Signal transducer and activator of transcription 6 (STAT6), Homo sapiens (entries 1 to 290 of 581)

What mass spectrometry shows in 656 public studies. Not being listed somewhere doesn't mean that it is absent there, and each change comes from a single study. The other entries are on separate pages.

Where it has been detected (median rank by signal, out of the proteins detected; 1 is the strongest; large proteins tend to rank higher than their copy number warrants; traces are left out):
renal proximal tubular epithelial cells (Homo sapiens with BK polyomavirus); #710 of 7500 (1 study)
urothelial cells (Homo sapiens with BK polyomavirus); #740 of 7500 (1 study)
renal proximal tubular epithelial cells; #740 of 7500 (1 study)
urothelial cells; #750 of 7500 (1 study)
bronchoalveolar lavage fluid; #600 of 4600 (1 study)
pleura; #740 of 5500 (1 study)
JeKo-1 cells; #740 of 5500 (1 study)
vertebra bone marrow; #750 of 5400 (1 study)
SW1710 cells; #540 of 2500 (1 study)
osteoblasts; #930 of 7100 (1 study)
cultured adipocytes; #920 of 6000 (1 study)
pelvis bone marrow; #980 of 5500 (1 study)
organotypic epidermis; #1100 of 6700 (1 study)
A-498 cells; #1200 of 7400 (1 study)
gingival fibroblasts (Homo sapiens with Human alphaherpesvirus 1); #1000 of 5200 (1 study)
cancer-associated fibroblasts; #1200 of 6700 (2 studies, 670 to 1700)
synovial membrane; #1200 of 7000 (1 study)
QH cells; #900 of 3500 (1 study)
kidney tubular epithelial cells; #1500 of 9200 (1 study)
monocytes (Homo sapiens with Zika virus); #830 of 2800 (1 study)
monocyte-derived mature dendritic cells; #980 of 3900 (1 study)
ovarian clear cell carcinoma cells; #1200 of 6100 (1 study)
mature monocyte-derived dendritic cells (Homo sapiens with human herpesvirus 1); #990 of 3800 (1 study)
Panc 10.05 cells; #1200 of 5500 (1 study)
bronchial epithelial cells; #1200 of 5500 (1 study)
mesangial cells; #1400 of 6800 (1 study)
monocyte-derived mature dendritic cells (Homo sapiens with Human alphaherpesvirus 1); #1000 of 3900 (1 study)
naive T cells; #1200 of 5400 (1 study)
monocyte-derived mature dendritic cells (Homo sapiens with Human alphaherpesvirus 2); #1100 of 3900 (1 study)
LS180 cells; #1800 of 11000 (1 study)
synovial fibroblasts; #1300 of 6000 (1 study)
OCI-Ly1 cells; #1500 of 7900 (1 study)
CD4+CCR6+ T cells; #1200 of 5000 (1 study)
SNU-C5 cells (Homo sapiens with Escherichia coli); #1700 of 9100 (1 study)
esophagus; #1300 of 5800 (3 studies, 810 to 2700)
Tig120 fibroblasts; #1000 of 3500 (1 study)
TIG-3 cells; #1400 of 6700 (1 study)
HFFF-TERT fibroblasts (Homo sapiens with human cytomegalovirus); #1400 of 5800 (1 study)
UPMD2 cells; #1000 of 3200 (1 study)
exocrine pancreas parenchyma; #1400 of 5900 (1 study)
bronchial epithelial cells (Homo sapiens with Severe acute respiratory syndrome-related coronavirus); #1300 of 5400 (1 study)
SNU-C5 cells; #1600 of 8000 (1 study)
tonsil; #1300 of 5000 (1 study)
pericytes; #1500 of 6500 (1 study)
memory T cells; #1400 of 5500 (1 study)
coronary artery smooth muscle cells; #1200 of 4000 (1 study)
bronchial epithelial cells (Homo sapiens with Severe acute respiratory syndrome coronavirus 2); #1400 of 5400 (1 study)
blood; #1100 of 3400 (1 study)
intermediate monocytes; #1200 of 4100 (1 study)
giant cell tumor of bone cells; #1600 of 7000 (1 study)
lymphoblastoid cells; #1100 of 3600 (2 studies, 1100 to 1200)
pancreatic stroma; #1400 of 5300 (1 study)
pericytes (Homo sapiens with Human immunodeficiency virus 1 with Severe acute respiratory syndrome coronavirus 2); #1600 of 6500 (1 study)
AML blasts; #1500 of 5800 (2 studies, 1200 to 1700)
skull bone marrow; #1300 of 4300 (1 study)
K029A cells; #1600 of 6600 (1 study)
pericytes (Homo sapiens with Severe acute respiratory syndrome coronavirus 2); #1600 of 6500 (1 study)
AsPC-1 cells; #1300 of 4000 (3 studies, 780 to 1400)
fibroblasts (Homo sapiens with Murine respirovirus); #1700 of 7300 (1 study)
mature monocyte-derived dendritic cells; #1300 of 3800 (1 study)
pancreatic tumor; #1800 of 8200 (2 studies, 1700 to 2000)
chronic lymphocytic leukemia cells; #1300 of 3800 (3 studies, 610 to 1400)
liver sinusoidal endothelial cells; #1700 of 6800 (1 study)
endothelial cells; #1400 of 4300 (1 study)
teratoma; #1200 of 3400 (1 study)
skin organoid epidermis; #1800 of 7100 (1 study)
bone marrow mesenchymal stem cells; #1600 of 5500 (2 studies, 1500 to 1700)
thoracic aorta; #1800 of 6800 (1 study)
peripheral blood leukocytes; #1400 of 4100 (1 study)
hTERT RPE-1 cells; #1800 of 7100 (3 studies, 870 to 1900)
MCF7 and T47D cells; #1800 of 7400 (1 study)
placenta barrier model; #1800 of 7000 (1 study)
peripheral blood mononuclear cells; #1700 of 6100 (4 studies, 1500 to 2300)
NALM-6 cells; #2000 of 8100 (1 study)
fibroblasts (Homo sapiens with Human betaherpesvirus 5); #1800 of 6900 (1 study)
CD34+ hematopoietic stem/progenitor cells; #1800 of 7000 (1 study)
BJ-5ta cells; #1800 of 6400 (1 study)
1BR3-hTERT cells; #1900 of 7400 (1 study)
T47D cells; #1600 of 5200 (4 studies, 1400 to 2700)
low-grade serous ovarian carcinoma cell lines; #1700 of 5500 (1 study)
pelvis; #1700 of 5400 (1 study)
Ewing sarcoma xenograft tumors (Homo sapiens with Mus musculus); #1700 of 5600 (1 study)
conventional CD4+ T cells; #1200 of 3000 (1 study)
midbrain organoids; #1800 of 6300 (1 study)
ACHN cells; #1300 of 3400 (1 study)
WM239A cells; #1900 of 7200 (1 study)
skin fibroblasts; #1500 of 4100 (9 studies, middle half 1400 to 2000)
regulatory T cells; #1300 of 3100 (1 study)
tear fluid; #1300 of 3200 (2 studies, 910 to 1800)
HFFF-TERT fibroblasts; #2000 of 6900 (2 studies, 1700 to 2200)
kidney cortex; #1900 of 6200 (1 study)
monocyte-derived dendritic cells; #1100 of 2100 (1 study)
limbal epithelial stem cells; #1500 of 4100 (1 study)
blood neutrophils; #1500 of 3900 (6 studies, 1300 to 1800)
UPMM2 cells; #1300 of 3000 (1 study)
sputum; #1100 of 2200 (2 studies, 960 to 1300)
CD3+ T cells; #1300 of 3100 (1 study)
OE33 cells; #1600 of 4600 (2 studies, 690 to 2600)
monocyte-derived macrophages; #1800 of 5700 (6 studies, 1200 to 4100)
HPAC cells; #1600 of 4300 (2 studies)
adrenal gland; #2000 of 6900 (2 studies, 1700 to 2400)
peripheral blood leukemia cells; #1800 of 5600 (3 studies, 1800 to 2400)
BxPC-3 cells; #1400 of 3400 (2 studies)
dermal microvascular endothelial cells; #2000 of 6500 (1 study)
fibroblasts; #2000 of 6800 (5 studies, 860 to 4000)
Ewing sarcoma cells; #2100 of 7300 (1 study)
liver spheroids; #1900 of 5900 (1 study)
nasal epithelium ALI culture (Homo sapiens with Severe acute respiratory syndrome coronavirus 2); #1600 of 4300 (1 study)
NUGC cells; #1200 of 2200 (1 study)
HFFF-TERT fibroblasts (Homo sapiens with Vaccinia virus); #2100 of 6900 (2 studies, 1800 to 2400)
SCaBER cells; #1800 of 5400 (1 study)
UPMM3 cells; #1400 of 3200 (1 study)
HFFF2 cells; #2100 of 6700 (1 study)
nasal epithelium ALI culture; #1700 of 4300 (1 study)
ML-2 cells; #1900 of 5800 (1 study)
prostate cancer organoids; #2100 of 7100 (1 study)
THP-1 cells; #1900 of 5500 (14 studies, middle half 1800 to 2900)
dermal fibroblasts; #1900 of 5300 (10 studies, middle half 1500 to 2100)
LS1034 cells; #2300 of 7900 (1 study)
urothelial tumoroids; #1600 of 3800 (1 study)
brown adipocytes; #1400 of 3100 (1 study)
Hs 578T cells; #1900 of 5600 (2 studies, 1300 to 2500)
Ramos cells; #2100 of 6600 (3 studies, 1900 to 2500)
colorectal cancer organoids; #2000 of 6200 (3 studies, 1200 to 3000)
valve interstitial cells; #2200 of 7600 (1 study)
aortic smooth muscle cells; #1900 of 5300 (1 study)
BJ fibroblasts; #1300 of 2500 (1 study)
RPTEC/TERT1 cells; #1500 of 3300 (2 studies, 1400 to 1600)
lentoid bodies; #2400 of 8700 (1 study)
HPAF-II cells; #1400 of 2700 (3 studies, 1100 to 1500)
Calu-3 cells (Homo sapiens with Severe acute respiratory syndrome coronavirus 2); #2200 of 7400 (3 studies, 990 to 2400)
SW1990 cells; #2200 of 7000 (1 study)
TEX cells; #2200 of 6800 (1 study)
pancreatic stellate cells; #1700 of 4200 (1 study)
induced regulatory T cells; #1600 of 3500 (1 study)
metastatic tumor; #1200 of 2100 (1 study)
EGI-1 cells; #2000 of 5800 (1 study)
HaCaT cells; #2200 of 7100 (4 studies, 2000 to 2400)
A673 cells; #2000 of 5900 (2 studies, 1400 to 2700)
lung; #1800 of 4700 (7 studies, 1200 to 2600)
OKF6/TERT1 cells; #1700 of 4100 (1 study)
iPSC-derived microglia; #2200 of 6700 (2 studies, 2100 to 2300)
THP-1 macrophages (Homo sapiens with Vaccinia virus); #2300 of 7200 (1 study)
blood platelets; #1600 of 3700 (2 studies, 1600 to 1700)
MOLM-13 cells; #2400 of 7600 (2 studies, 2300 to 2400)
platelets; #1700 of 3800 (2 studies, 1100 to 2300)
colon cancer cells; #2100 of 6100 (1 study)
dental pulp stem cells; #1800 of 4400 (1 study)
SIG-M5 cells; #2100 of 5800 (1 study)
lymphoma cell lines; #2600 of 9100 (1 study)
skin tumor; #2200 of 6500 (1 study)
mesenchymal stem cells; #2200 of 6300 (3 studies, 2000 to 2200)
HFF-1 cells (Homo sapiens with Human betaherpesvirus 5); #2000 of 5100 (1 study)
HT-29 cells; #2600 of 9100 (3 studies, 2400 to 3000)
HFF-1 cells; #2000 of 5400 (3 studies, 1800 to 2500)
osteosarcoma cells; #2300 of 7100 (1 study)
monocytes; #1500 of 2800 (3 studies, 880 to 1700)
NB1 cells; #2600 of 8300 (2 studies, 2200 to 2900)
pancreatic neuroendocrine neoplasm; #2300 of 7000 (1 study)
RPE1 cells; #1700 of 3800 (4 studies, 770 to 1900)
VCaP cells; #2200 of 6300 (2 studies, 1900 to 2600)
CD4+ T cells; #2500 of 7700 (3 studies, 1600 to 3800)
NB4 cells; #2000 of 4900 (2 studies, 1100 to 2900)
THP-1 cells (Homo sapiens with Semliki Forest virus); #2000 of 4900 (1 study)
MEL202 R625G-DEG cells; #2500 of 7900 (1 study)
appendix; #1300 of 2000 (1 study)
neutrophils; #1600 of 3100 (4 studies, 780 to 1700)
tumor pericytes; #2100 of 5600 (1 study)
SEM cells; #2600 of 8100 (1 study)
hepatic stellate cells; #2300 of 6400 (1 study)
LM3 cells; #2100 of 5300 (1 study)
carotid atherosclerotic plaque; #1900 of 4400 (1 study)
vertebra; #2200 of 5700 (1 study)
metastatic pancreatic ductal adenocarcinoma tumor; #2400 of 7000 (1 study)
prostate tumor orthograft (Homo sapiens with Mus musculus); #1600 of 3000 (1 study)
urinary bladder; #1900 of 4600 (1 study)
KGN cells; #1900 of 4600 (2 studies, 1800 to 2000)
MV4-11 cells; #2400 of 6700 (5 studies, 2200 to 2900)
intestinal epithelial cell monolayers; #2100 of 5500 (1 study)
proximal tubular epithelial cells; #2300 of 6400 (1 study)
tumor; #2300 of 6200 (1 study)
patient-derived tumoroids; #2400 of 6600 (1 study)
colon organoids; #2100 of 5400 (2 studies, 1500 to 2800)
breast tumor; #2000 of 4900 (3 studies, 1500 to 3100)
OV81.2 cells; #2500 of 7200 (1 study)
T24 cells; #2600 of 7700 (2 studies, 2200 to 3000)
NCI-H292 cells; #2300 of 6000 (1 study)
BT-549 cells; #2500 of 7000 (3 studies, 1700 to 4100)
pancreas; #2300 of 6200 (3 studies, 2000 to 3200)
head and neck squamous cell carcinoma tumor; #2800 of 9200 (1 study)
epidermis of skin equivalent; #1800 of 3700 (1 study)
skin; #1800 of 3700 (7 studies, 1300 to 2200)
LP-1 cells; #2700 of 8100 (1 study)
MCF10A cells; #2400 of 6800 (6 studies, 1500 to 4100)
UM-UC-3 cells; #1900 of 4100 (2 studies, 1500 to 2400)
colon; #2000 of 4400 (6 studies, 1600 to 2700)
SW1463 cells; #2800 of 8600 (1 study)
HaCaT cells (Homo sapiens with Human alphaherpesvirus 1); #2300 of 5800 (1 study)
foreskin fibroblasts; #1700 of 3000 (3 studies, 1300 to 1700)
sperm; #2100 of 5000 (4 studies, 950 to 3400)
pancreatic ductal adenocarcinoma xenograft (Homo sapiens with Mus musculus); #1600 of 2800 (1 study)
ovary; #1800 of 3600 (2 studies, 1400 to 2300)
THP-1 macrophages; #2100 of 4800 (8 studies, middle half 1200 to 2400)
AML cells; #2300 of 5800 (4 studies, 1200 to 2500)
HMy2.C1R cells; #2700 of 7700 (1 study)
ARPE-19 cells; #2500 of 6600 (2 studies, 2100 to 2900)
H441 cells; #2700 of 7700 (2 studies, 2300 to 3100)
intestine; #1600 of 2600 (1 study)
skeletal muscle myotubes; #1800 of 3400 (2 studies, 1600 to 2000)
iPSC-derived myoblasts; #2300 of 5700 (1 study)
SD-1 cells; #2300 of 5700 (1 study)
kidney tubulointerstitium; #2600 of 6800 (1 study)
HPNE cells; #2200 of 4900 (1 study)
BT-20 cells; #2400 of 6000 (2 studies, 1800 to 3100)
meibomian gland carcinoma cells; #1900 of 3800 (1 study)
LX-2 cells; #2700 of 7300 (2 studies, 2300 to 3100)
endothelial colony forming cells; #2800 of 8300 (1 study)
U1 cells (Homo sapiens with Human immunodeficiency virus 1); #2500 of 6400 (1 study)
visceral adipose tissue; #1600 of 2500 (1 study)
liver metastasis; #2600 of 7000 (1 study)
iPSC-derived macrophages; #2300 of 5300 (3 studies, 1600 to 2900)
MDA-MB-231-LM2 cells; #2400 of 5600 (1 study)
OPM-2 cells; #2900 of 8100 (1 study)
bone marrow leukemic blasts; #1500 of 2200 (1 study)
bone marrow stromal stem cells; #1900 of 3700 (1 study)
iPSC-derived cardiomyocytes; #3000 of 8600 (2 studies, 330 to 5600)
HUVEC; #2600 of 6500 (5 studies, 2100 to 3100)
RS4;11 cells; #2400 of 5800 (1 study)
peripheral blood AML blasts; #2400 of 5500 (1 study)
umbilical vein endothelial cells; #2400 of 5600 (4 studies, 1900 to 3300)
Jurkat cells; #2600 of 6700 (12 studies, middle half 2400 to 3700)
MDA-MB-415 cells; #2100 of 4000 (1 study)
Capan-2 cells; #2300 of 4900 (1 study)
articular chondrocytes; #2800 of 7200 (1 study)
N/TERT keratinocytes; #2200 of 4700 (1 study)
iPSC-derived astrocytes (Homo sapiens with JC polyomavirus); #2800 of 7600 (1 study)
LM2 cells; #2800 of 7400 (1 study)
melanoma; #2800 of 7300 (3 studies, 2500 to 2900)
hepatocytes; #2200 of 4500 (3 studies, 2100 to 3000)
intestinal organoid monolayers (Homo sapiens with microbial community); #2600 of 6300 (1 study)
olfactory mucosa; #1900 of 3300 (1 study)
SiHa cells (Homo sapiens with Human papillomavirus type 16); #2100 of 3900 (1 study)
MRC-5 cells; #1900 of 3500 (1 study)
HFFF-TERT fibroblasts (Homo sapiens with Human betaherpesvirus 5); #2800 of 7000 (2 studies, 2200 to 3300)
lung endothelial cells; #3000 of 8500 (1 study)
sonicate fluid; #1700 of 2700 (1 study)
kidney endothelial cells; #3100 of 8500 (1 study)
aortic valve; #2100 of 3800 (1 study)
IMR-90 cells; #2900 of 7500 (1 study)
macrophages; #2000 of 3600 (2 studies)
leukemic stem/progenitor cells; #2900 of 7800 (1 study)
jejunal enterocytes; #2600 of 6200 (1 study)
EOL-1 cells; #2500 of 5900 (1 study)
aortic endothelial cells; #2600 of 6100 (2 studies, 1900 to 3300)
EA.hy926 cells; #3000 of 7900 (2 studies, 2700 to 3200)
92-1 cells; #1800 of 2900 (1 study)
OCI-AML3 cells; #2200 of 4300 (3 studies, 2200 to 2600)
brain endothelial cells; #3100 of 8500 (1 study)
HCCLM3 cells; #2600 of 5800 (1 study)
CD34+ bone marrow cells; #2200 of 4100 (1 study)
keratinocytes; #2200 of 4100 (6 studies, 1900 to 3200)
HCC1937 cells; #2100 of 4100 (1 study)
NCI-H929 cells; #3100 of 8500 (1 study)
SUM159PT cells; #2500 of 5600 (5 studies, 2000 to 4300)
PL45 cells; #1700 of 2500 (1 study)
mature monocyte-derived dendritic cells (Homo sapiens with human herpesvirus 2); #2100 of 3800 (1 study)
DAOY cells; #2600 of 5900 (2 studies, 2400 to 2800)
kidney; #2300 of 4500 (3 studies, 1500 to 2500)
HT-1080 cells; #2800 of 6600 (4 studies, 2700 to 3000)
RT-112 cells; #1700 of 2600 (1 study)
RKO cells; #2800 of 6500 (6 studies, 2000 to 3200)
ME-1 cells; #2600 of 5800 (1 study)
esophageal epithelium; #1700 of 2500 (1 study)
THP-1 cells (Homo sapiens with Mycobacterium marinum); #1900 of 3100 (1 study)
temporal artery; #2200 of 4200 (1 study)
bone marrow mesenchymal stromal cells; #2400 of 4800 (2 studies, 2200 to 2600)
meninges; #1900 of 3100 (1 study)
bone marrow mesenchymal progenitor cells; #2000 of 3500 (1 study)
CD8+ T cells; #1800 of 2600 (1 study)
T cells; #2200 of 4200 (4 studies, 1500 to 2800)
microglia; #2900 of 7200 (1 study)
thymus; #1900 of 3100 (1 study)
enteroids; #2800 of 6300 (1 study)
brain microvascular endothelial cells; #2800 of 6500 (2 studies, 1900 to 3700)
prefrontal cortex; #3200 of 8500 (1 study)
colon submucosa/wall; #1900 of 3000 (1 study)
femoral artery; #2100 of 3600 (1 study)
hepatocyte spheroids; #2000 of 3400 (2 studies, 1900 to 2100)
colon goblet cells; #2900 of 6800 (1 study)
lung tumor; #2400 of 4700 (5 studies, 1900 to 4400)